# hrcA, Heat-inducible transcription repressor HrcA in Mycolicibacterium smegmatis

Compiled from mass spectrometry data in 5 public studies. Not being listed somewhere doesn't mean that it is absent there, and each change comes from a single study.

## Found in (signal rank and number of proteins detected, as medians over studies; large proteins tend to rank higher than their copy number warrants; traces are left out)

cultured cells [rank 1100 of 3600 (5 studies, 1000 to 1400)]

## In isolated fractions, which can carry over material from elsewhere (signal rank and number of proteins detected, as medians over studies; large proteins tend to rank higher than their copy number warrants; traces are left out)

cultured cells, ribosomes [rank 490 of 3100 (1 study)]

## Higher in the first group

heat shock 45 °C for 3 h vs 37 °C, wild type, in Mycolicibacterium smegmatis MC2 155 cultures grown in 7H9 medium: 2.2× (n=3)